## Phosphatidylethanolamine and ceramide species in cerebrum of Trem2-knockout female mice with adult-onset sulfatide deficiency

Sulfatide is a myelin lipid made by cerebroside sulfotransferase (CST). Here CST was deleted in adult oligodendrocytes with a tamoxifen-inducible Plp1-CreERT driver, on a background lacking Trem2, a microglial receptor that drives microglial responses to lipid and myelin damage. Cerebrum from female Cre-positive mice was compared with Cre-negative controls that also lacked Trem2. Negative ion mode mainly detects PE and ceramide species.

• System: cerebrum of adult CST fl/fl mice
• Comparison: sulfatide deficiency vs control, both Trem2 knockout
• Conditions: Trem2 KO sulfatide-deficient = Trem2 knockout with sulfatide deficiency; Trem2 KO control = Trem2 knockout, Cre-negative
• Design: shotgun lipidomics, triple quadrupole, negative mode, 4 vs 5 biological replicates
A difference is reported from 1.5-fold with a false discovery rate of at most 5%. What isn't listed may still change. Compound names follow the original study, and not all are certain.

Of 34 compounds compared, none was higher and 1 lower in “Trem2 KO sulfatide-deficient” than in “Trem2 KO control”.

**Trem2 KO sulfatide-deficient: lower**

| metabolite | fold | same direction in |
| --- | --- | --- |
| PE 18:0/18:1 or PE 16:0/20:1 | 1.7× | 4/4 |

PE 18:0/18:1 (or 16:0/20:1) is lower, by 1.7-fold. Its direction matches the loss of monounsaturated ether and diacyl PE seen with sulfatide deficiency when Trem2 is present.